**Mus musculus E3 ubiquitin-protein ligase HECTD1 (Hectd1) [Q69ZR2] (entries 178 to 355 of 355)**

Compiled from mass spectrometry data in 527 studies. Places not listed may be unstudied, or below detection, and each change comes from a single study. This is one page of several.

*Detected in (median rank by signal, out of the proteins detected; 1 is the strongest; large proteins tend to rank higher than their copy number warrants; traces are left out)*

  LM3 cells; no. 2700 of 5800 (1 study)
  mIMCD-3 cells; no. 2600 of 5100 (2 studies, 2500 to 2700)
  olfactory bulb; no. 2600 of 5200 (2 studies, 2300 to 2900)
  bone marrow neutrophils; no. 2300 of 4000 (3 studies, 1900 to 2400)
  retina; no. 2900 of 6100 (5 studies, 400 to 4500)
  glomerulus; no. 2700 of 5100 (2 studies, 2600 to 2800)
  inhibitory forebrain neurons; no. 2300 of 3800 (1 study)
  cortico-hippocampal neurons; no. 2400 of 4000 (1 study)
  sciatic nerve; no. 3100 of 6700 (4 studies, 2100 to 3400)
  stomach; no. 3300 of 7700 (3 studies, 3200 to 3700)
  primary hepatocytes; no. 2700 of 4900 (2 studies, 2400 to 3000)
  cerebellum; no. 3100 of 6700 (4 studies, 2900 to 3400)
  striatum; no. 2900 of 5700 (7 studies, 900 to 3800)
  dentate gyrus; no. 2600 of 4700 (1 study)
  nucleus pulposus; no. 2500 of 4300 (1 study)
  granulosa cells; no. 2200 of 3200 (1 study)
  lung; no. 3100 of 6300 (13 studies, middle half 2400 to 3500)
  corpus callosum; no. 2800 of 5100 (2 studies, 2400 to 3200)
  BV-2 cells; no. 3100 of 6200 (3 studies, 1400 to 4200)
  NCU10K cells; no. 2300 of 3600 (1 study)
  colon (Mus musculus with Citrobacter rodentium); no. 2700 of 4700 (1 study)
  gastruloids; no. 2800 of 5000 (1 study)
  microglia; no. 3200 of 6300 (5 studies, 370 to 5800)
  forepaw; no. 2400 of 3500 (1 study)
  brain endothelial cells; no. 3000 of 5500 (3 studies, 1500 to 3000)
  cancer-associated fibroblasts; no. 3000 of 5500 (1 study)
  peritoneal mast cells; no. 2800 of 4700 (1 study)
  macrophages; no. 3000 of 5500 (2 studies)
  subcutaneous white adipose tissue; no. 3200 of 6100 (3 studies, 3100 to 3600)
  IMG microglial cells; no. 3600 of 7700 (2 studies)
  forebrain excitatory neurons; no. 2800 of 4700 (1 study)
  liver endothelial cells; no. 2600 of 4100 (1 study)
  Paneth cells (Mus musculus with Salmonella enterica); no. 2800 of 4600 (1 study)
  fetal liver HSPCs; no. 2600 of 3800 (1 study)
  Paneth cells; no. 2800 of 4600 (1 study)
  cortical GFP-negative cells; no. 2900 of 4700 (1 study)
  pluripotent stem cells; no. 3600 of 7000 (1 study)
  kidney tubules; no. 3300 of 6100 (2 studies, 3200 to 3500)
  C2C12 myotubes; no. 2600 of 3800 (3 studies, 2200 to 2900)
  Hoxb8 progenitor cells; no. 3000 of 4800 (1 study)
  pancreatic cancer organoids; no. 3100 of 5100 (1 study)
  Hoxb8-derived neutrophils; no. 2700 of 3900 (1 study)
  submandibular gland; no. 2700 of 3900 (1 study)
  RAW264.7 cells; no. 3200 of 5300 (3 studies, 3100 to 3700)
  adipose tissue; no. 3600 of 6500 (1 study)
  glomerular endothelial cells; no. 2800 of 4000 (1 study)
  jejunum; no. 3900 of 7600 (2 studies, 3800 to 4000)
  intestine; no. 3900 of 7600 (3 studies, 2400 to 4300)
  gastric epithelial cells; no. 3000 of 4400 (1 study)
  sperm; no. 2900 of 4200 (1 study)
  J774A.1 cells; no. 3500 of 5900 (1 study)
  gonadal adipose tissue; no. 3700 of 6400 (1 study)
  small intestine; no. 3800 of 6900 (1 study)
  cultured hippocampal neurons; no. 3100 of 4400 (1 study)
  peritoneal exudate cells; no. 3200 of 4700 (1 study)
  cortex; no. 3900 of 6700 (1 study)
  large intestine; no. 4200 of 7300 (1 study)
  hepatoma cells; no. 4600 of 8600 (1 study)
  cultured microglia; no. 4200 of 7000 (1 study)
  MEF cells; no. 3600 of 5100 (1 study)
  CGR8 cells; no. 3900 of 6000 (1 study)
  BMA3.1A7 cells; no. 3800 of 5500 (1 study)
  peritoneal macrophages; no. 4500 of 6800 (1 study)
  intestinal epithelial cells; no. 4900 of 7300 (1 study)

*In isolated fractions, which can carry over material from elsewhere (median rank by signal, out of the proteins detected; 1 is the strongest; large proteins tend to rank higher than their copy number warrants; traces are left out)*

  lung, extracellular vesicles; no. 220 of 3600 (1 study)
  primary myoblasts, cytoplasm; no. 290 of 3800 (1 study)
  gastrocnemius muscle, soluble fraction; no. 440 of 4300 (1 study)
  heart left ventricle, soluble fraction; no. 640 of 3800 (1 study)
  embryonic fibroblasts, cytoplasm; no. 480 of 2000 (1 study)
  small intestinal epithelial cells, cytosol; no. 910 of 4900 (1 study)
  brain endothelial cells, extracellular vesicles; no. 910 of 4900 (1 study)
  cerebral cortex, synaptoneurosomes; no. 1300 of 8600 (1 study)
  liver, post-nuclear supernatant; no. 980 of 3800 (1 study)
  mesothelial cells, cytosol; no. 1000 of 4200 (1 study)
  heart, membranes; no. 1100 of 4900 (1 study)
  embryonic stem cells, nucleus; no. 1100 of 4200 (1 study)
  C2C12 cells, cytoplasm; no. 1600 of 6900 (1 study)
  hippocampus, cytosol; no. 1700 of 7800 (1 study)
  cerebral cortex, cytosol; no. 1800 of 8200 (1 study)
  liver, cytoplasm; no. 1600 of 6600 (1 study)
  bone marrow, cytoplasm; no. 2000 of 7300 (1 study)

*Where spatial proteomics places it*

  actin-binding proteins; cortical neurons

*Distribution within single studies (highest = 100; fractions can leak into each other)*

  podocytes 100, mesangial cells 53, glomerular endothelial cells 48
  MII oocytes 100, late 1-cell embryo 95, late 2-cell embryo 85, 4-cell embryo 83, down to blastocyst 38
  BV-2 cells 100, cultured microglia 85, microglia 25
  bone marrow 100, spleen 99, skeletal muscle 77, brain 60, down to small intestine 34
  fractions of neural stem cells: cytosol 100, whole 57, nucleus 11
  fractions of 4T1 cells: large extracellular vesicles 100, blebbisomes 81, small extracellular vesicles 70, 2800 g pellet 55, down to motile vesicles 28

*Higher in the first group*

  LPS + IL-4 stimulation vs naive — primary B cells from mouse lymph nodes, activated in culture — 2.7× (n=3)
  activated vs naive — primary B cells from mouse lymph nodes — 1.7× (n=3)
  LPS and IL-4 (24 h) vs naive — CD19+ B cells sorted from lymph nodes of adult C57BL/6 mice — 1.8× (n=3)
  anti-CD40 + IL-4 (40 h) vs naive — B cells purified from lymph nodes of adult C57BL/6 mice — 1.7× (n=3)
  anti-IgM (40 h) vs naive — B cells purified from lymph nodes of adult C57BL/6 mice — 1.8× (n=3)
  anti-IgM + anti-CD40 (40 h) vs naive — B cells purified from lymph nodes of adult C57BL/6 mice — 2× (n=3)
  anti-IgM + anti-CD40 + IL-4 (40 h) vs naive — B cells purified from lymph nodes of adult C57BL/6 mice — 2× (n=3)
  anti-IgM + IL-4 (40 h) vs naive — B cells purified from lymph nodes of adult C57BL/6 mice — 1.9× (n=3)
  CD3/CD28 stimulation for 48 h vs not stimulated, Foxk1 knockout — CD8+ T cells from wild-type mice — 2.8× (n=4)
  epithelial Dhps deletion vs floxed control, both infected with Citrobacter rodentium — isolated colonic epithelial cells of mice — 11× (n=3)
  72 h vs 0 h — mouse embryonic stem cell-derived gastruloids — 1.6× (n=3)
  Pam3CSK4 (100 ng/mL, 6 h) vs untreated — immortalized bone-marrow-derived macrophages from mice — 2× (n=3)
  transfected Kdo2-lipid A (1 ng/mL, 24 h) vs untreated — immortalized bone-marrow-derived macrophages from mice — 2× (n=3)
  Pam3CSK4 priming then transfected Kdo2-lipid A vs untreated — immortalized bone-marrow-derived macrophages from mice — 2.1× (n=3)
  ethanol vs untreated, in wild-type cells — mouse kidney medullary (KM) cells — 3.5× (n=3)
  450 mOsm/l medium vs 350 mOsm/l control, both at 37 °C — quiescent primary lung fibroblasts from mice, grown to confluence in culture — 1.5× (n=2)
  Neisseria OMVs (50 µg/mL, 24 h) vs PBS — mouse macrophages in culture — 1.7× (n=3)
  24 h activation with anti-CD3/CD28 vs resting, young mice — naive CD4+ T cells purified from spleens of mice — 4.8× (n=3)
  valinomycin with oleic acid vs valinomycin alone — mouse NIH-3T3 fibroblasts — quantified only in Valinomycin + oleic acid (n=3)
  postnatal day 5 vs day 2 — oocytes isolated from mouse ovaries — 5× (n=6)
  postnatal day 15 vs day 10 — oocytes isolated from mouse ovaries — 1.6× (n=6)
  24 h 2D culture of primary hepatocytes vs whole liver — primary hepatocytes isolated from liver of adult male C57BL/6NTac mice and 2D-cultured vs liver of adult male C57BL/6NTac mice — 4.3× (n=8)

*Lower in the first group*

  quizartinib (24 h) vs untreated — mouse Ba/F3 cells expressing FLT3-ITD with the insertion in the juxtamembrane domain — 1.8× (n=4)
  blastocyst vs full-grown oocyte — blastocysts from C57BL/6J female x PWK/PhJ male mice, cultured in vitro from 8-cell embryos vs full-grown oocytes of C57BL/6J female mice — 5.2× (n=2)
  sorafenib vs DMSO — C2C12 mouse myotubes — 2.2× (n=3)
  CYLD-deficient vs wild-type, day 3 of reprogramming — mouse embryonic fibroblasts and early iPSC colonies during reprogramming with Yamanaka factors — 1.6× (n=3)
  CYLD-deficient vs wild-type, day 4 of reprogramming — mouse embryonic fibroblasts and early iPSC colonies during reprogramming with Yamanaka factors — 1.5× (n=3)
  K6W-Ub transgenic vs wild type, at postnatal day 1 — whole lenses of postnatal day 1 C57BL/6J mice — 1.3× (n=3)
  advanced NASH (fibrotic) vs normal — liver of mice — 1.9× (n=8)
  osmotic stress (sucrose 450 mosm/L, 24 h) vs control medium, both mock transfected — mouse embryonic fibroblast (MEF) cells — 1.5× (n=5)
  Ndufs4 knockout vs non-targeting control — allograft tumors of mouse melanoma cells grown in C57BL/6 mice — 1.6× (n=4)
  4F mini-oocytes (day 21) vs in vivo fully grown oocytes — oocyte-like cells (mini-oocytes) induced in culture from mouse embryonic stem cells vs fully grown oocytes collected from ovaries of mice — 2.3× (n=3)
  8F mini-oocytes (day 21) vs in vivo fully grown oocytes — oocyte-like cells (mini-oocytes) induced in culture from mouse embryonic stem cells vs fully grown oocytes collected from ovaries of mice — 2.1× (n=3)
  valinomycin vs vehicle — mouse NIH-3T3 fibroblasts — quantified only in DMSO control (n=3)
  Ube2h conditional knockout (Vav1-Cre) vs wild type — sorted blood reticulocytes of mice — 1.3× (n=3)

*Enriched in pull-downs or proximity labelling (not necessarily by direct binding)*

  10 µM sterculic acid vs vehicle, no LPS — streptavidin pull-downs of biotin-tetrazine clicked proteins from mouse DC2.4 dendritic cells — 2.7× (n=3)
  FLAG-Eif4a2 PTC pull-down vs empty FLAG vector — anti-FLAG pull-downs from Eif4a2-knockout mouse embryonic stem cells — quantified only in Eif4a2 PTC (n=3)
  HOXA5 pull-down vs IgG control — chromatin immunoprecipitates from formaldehyde-crosslinked lung of C57BL/6N mice — quantified only in HOXA5 (n=4)
  R3 peptide pull-down vs A3 control peptide pull-down — pull-downs with biotinylated peptides from sciatic nerve axoplasm of mice — quantified only in R3 peptide (n=3)
  R4 peptide pull-down vs N4 control peptide pull-down — pull-downs with biotinylated peptides from sciatic nerve axoplasm of mice — quantified only in R4 peptide (n=3)

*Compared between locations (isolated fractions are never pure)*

  MoVes vs small EVs — extracellular vesicles from mouse 4T1 breast cancer cells — 2.2× lower (n=3)
  MoVes vs large EVs — extracellular vesicles from mouse 4T1 breast cancer cells — 4× lower (n=3)
  isolated brain endothelial cells vs full brain tissue — Mus musculus — 1.8× lower (n=4)
  kidney vs liver, ZT4 — Mus musculus nuclear extract — 1.7× lower (n=3)
  kidney vs liver, ZT7 — Mus musculus nuclear extract — 1.9× lower (n=3)
  lung vs liver, ZT7 — Mus musculus nuclear extract — 1.7× lower (n=3)
  nucleus vs whole cell input — mouse neural stem cells — 4.8× lower (n=4)
  nucleus vs cytosol — mouse neural stem cells — 8.8× lower (n=4)
  podocytes vs endothelial cells — Mus musculus — 2× higher (n=5)
  preCFU-E vs preMegE, both wild type — Mus musculus — 1.5× higher (n=3)
  exosomes vs parental cell lysate — Mus musculus T-cell blasts — 3.4× lower (n=3)
  exosomes vs parental cell lysate — Mus musculus T-cell blasts — 2× lower (n=3)

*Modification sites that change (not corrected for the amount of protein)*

  S1350 phosphorylation (Q69ZR2): Ybx1 shRNA knockdown vs non-targeting shRNA — mouse Ba/F3 pro-B cells expressing JAK2 V617F — 2.2× lower (n=4)
  S1384 phosphorylation (Q69ZR2): TrkC D240A;D242A knock-in vs wild type — cortex of 4-6 week-old mice — 1.3× higher (n=4)
  S1385 phosphorylation (Q69ZR2): norepinephrine (30 min) vs untreated — isolated pancreatic islets of mice — 1.5× lower (n=3)
  S1389 phosphorylation (Q69ZR2): 450 mOsm/l medium vs 350 mOsm/l control, both at 37 °C — quiescent primary lung fibroblasts from mice, grown to confluence in culture — 1.6× higher (n=2)
  S1392 phosphorylation (Q69ZR2): 4OHT induction of cRAF-ErT2 (2 h) vs non-induced, both with DMSO — Erk1-knockout, Erk2-null mouse embryonic stem cells expressing analogue-sensitive Erk2 Q103A and inducible cRAF-ErT2 — 2.9× higher (n=3)
  S1392 phosphorylation (Q69ZR2): 1-NM-PP1 vs DMSO pretreatment, both with 4OHT induction — Erk1-knockout, Erk2-null mouse embryonic stem cells expressing analogue-sensitive Erk2 Q103A and inducible cRAF-ErT2 — 1.8× lower (n=3)
  S1395 phosphorylation (Q69ZR2): 4OHT induction of cRAF-ErT2 (2 h) vs non-induced, both with DMSO — Erk1-knockout, Erk2-null mouse embryonic stem cells expressing analogue-sensitive Erk2 Q103A and inducible cRAF-ErT2 — 3.4× higher (n=3)
  S1395 phosphorylation (Q69ZR2): 1-NM-PP1 vs DMSO pretreatment, both with 4OHT induction — Erk1-knockout, Erk2-null mouse embryonic stem cells expressing analogue-sensitive Erk2 Q103A and inducible cRAF-ErT2 — 1.8× lower (n=3)
  S1492 phosphorylation (Q69ZR2): chronic insulin vs untreated, both insulin-stimulated — mouse 3T3-L1 adipocytes differentiated in culture — 1.6× lower (n=4)
  S1492 phosphorylation (Q69ZR2): TNF vs untreated, both unstimulated — mouse 3T3-L1 adipocytes differentiated in culture — 1.7× lower (n=4)
  S1492 phosphorylation (Q69ZR2): high KCl (56 mM, 5 min) vs low KCl (5.6 mM, 5 min) — cultured hippocampal neurons from mouse embryos (DIV21) — 3.1× lower (n=4)
  S1516 phosphorylation (Q69ZR2): 450 mOsm/l medium vs 350 mOsm/l control, both at 37 °C — quiescent primary lung fibroblasts from mice, grown to confluence in culture — 2.5× higher (n=2)
  S1516 phosphorylation (Q69ZR2): 32 °C vs 37 °C, both in 350 mOsm/l medium — quiescent primary lung fibroblasts from mice, grown to confluence in culture — 2.4× lower (n=2)
  S1538 phosphorylation (Q69ZR2): Fgfr2 lacking exon 18 overexpression vs GFP — mouse NMuMG mammary epithelial cells stably expressing the indicated construct — 2.2× higher (n=4)
  S1538 phosphorylation (Q69ZR2): Fgfr2 lacking exon 18 fused to Bicc1 vs full-length Fgfr2 fused to Bicc1 — mouse NMuMG mammary epithelial cells stably expressing the indicated construct — 1.9× higher (n=3)
  S1549 phosphorylation (Q69ZR2): HBSS starvation (1 h) vs fed DMEM, in ULK1-re-expressing cells — ULK1/ULK2 double knockout mouse embryonic fibroblasts — 1.9× higher (n=5)
  S1572 phosphorylation (Q69ZR2): insulin (100 nM, 10 min) vs no insulin, in chronic insulin-treated cells — mouse 3T3-L1 adipocytes differentiated in culture — 2.7× lower (n=4)
  S1572 phosphorylation (Q69ZR2): chronic insulin vs untreated, both insulin-stimulated — mouse 3T3-L1 adipocytes differentiated in culture — 2× lower (n=4)
  S1572 phosphorylation (Q69ZR2): ruxolitinib and EPO vs EPO alone, wild-type JAK2 — mouse Ba/F3 pro-B cells expressing JAK2 — quantified only in WT RUX+EPO (n=4)
  S1572 phosphorylation (Q69ZR2): HBSS starvation (1 h) vs fed DMEM, in ULK1-re-expressing cells — ULK1/ULK2 double knockout mouse embryonic fibroblasts — 2.1× higher (n=5)
  S1572 phosphorylation (Q69ZR2): 4OHT induction of cRAF-ErT2 (2 h) vs non-induced, both with DMSO — Erk1-knockout, Erk2-null mouse embryonic stem cells expressing analogue-sensitive Erk2 Q103A and inducible cRAF-ErT2 — 2.3× lower (n=3)
  S1572 phosphorylation (Q69ZR2): 1-NM-PP1 vs DMSO pretreatment, both with 4OHT induction — Erk1-knockout, Erk2-null mouse embryonic stem cells expressing analogue-sensitive Erk2 Q103A and inducible cRAF-ErT2 — 1.8× higher (n=3)
  S1575 phosphorylation (Q69ZR2): 4OHT induction of cRAF-ErT2 (2 h) vs non-induced, both with DMSO — Erk1-knockout, Erk2-null mouse embryonic stem cells expressing analogue-sensitive Erk2 Q103A and inducible cRAF-ErT2 — 1.7× lower (n=3)
  S1576 phosphorylation (Q69ZR2): chronic insulin vs untreated, both insulin-stimulated — mouse 3T3-L1 adipocytes differentiated in culture — 1.6× lower (n=4)
  S1576 phosphorylation (Q69ZR2): JAK2 V617F vs wild-type JAK2, both untreated — mouse Ba/F3 pro-B cells expressing JAK2 — 2.5× lower (n=4)
  S1576 phosphorylation (Q69ZR2): EPO vs untreated, wild-type JAK2 — mouse Ba/F3 pro-B cells expressing JAK2 — 1.7× lower (n=4)
  S1576 phosphorylation (Q69ZR2): HBSS starvation (1 h) vs fed DMEM, in ULK1-re-expressing cells — ULK1/ULK2 double knockout mouse embryonic fibroblasts — 1.7× higher (n=5)
  S1576 phosphorylation (Q69ZR2): 4OHT induction of cRAF-ErT2 (2 h) vs non-induced, both with DMSO — Erk1-knockout, Erk2-null mouse embryonic stem cells expressing analogue-sensitive Erk2 Q103A and inducible cRAF-ErT2 — 2.3× lower (n=3)
  S1576 phosphorylation (Q69ZR2): 1-NM-PP1 vs DMSO pretreatment, both with 4OHT induction — Erk1-knockout, Erk2-null mouse embryonic stem cells expressing analogue-sensitive Erk2 Q103A and inducible cRAF-ErT2 — 1.4× higher (n=3)
  S1576 phosphorylation (Q69ZR2): high KCl (56 mM, 5 min) vs low KCl (5.6 mM, 5 min) — cultured hippocampal neurons from mouse embryos (DIV21) — 1.7× lower (n=4)
  S1576 phosphorylation (Q69ZR2): long-acting glucagon analogue vs vehicle, chow diet — liver of mice — 1.8× lower (n=4)
  S1576 phosphorylation (Q69ZR2): Fgfr2 lacking exon 18 fused to Bicc1 vs full-length Fgfr2 fused to Bicc1 — mouse NMuMG mammary epithelial cells stably expressing the indicated construct — 1.8× higher (n=3)
  S1777 phosphorylation (Q69ZR2): pilocarpine-induced status epilepticus vs mock treatment, both 4 h after, diazepam given to both — hippocampus of adult male C57BL/6N mice — 1.4× higher (n=4)
  S357 phosphorylation (Q69ZR2): 450 mOsm/l medium vs 350 mOsm/l control, both at 37 °C — quiescent primary lung fibroblasts from mice, grown to confluence in culture — 2.4× higher (n=2)
  S357 phosphorylation (Q69ZR2): 32 °C vs 37 °C, both in 350 mOsm/l medium — quiescent primary lung fibroblasts from mice, grown to confluence in culture — 2.6× lower (n=2)
  S633 phosphorylation (Q69ZR2): 450 mOsm/l medium vs 350 mOsm/l control, both at 37 °C — quiescent primary lung fibroblasts from mice, grown to confluence in culture — 2.1× higher (n=2)
  T1582 phosphorylation (Q69ZR2): high KCl (56 mM, 5 min) vs low KCl (5.6 mM, 5 min) — cultured hippocampal neurons from mouse embryos (DIV21) — 1.6× lower (n=4)
  Y1770 phosphotyrosine (Q69ZR2): Fgfr2 lacking exon 18 vs full-length Fgfr2 — mouse NMuMG mammary epithelial cells stably expressing the indicated construct — 2× higher (n=3)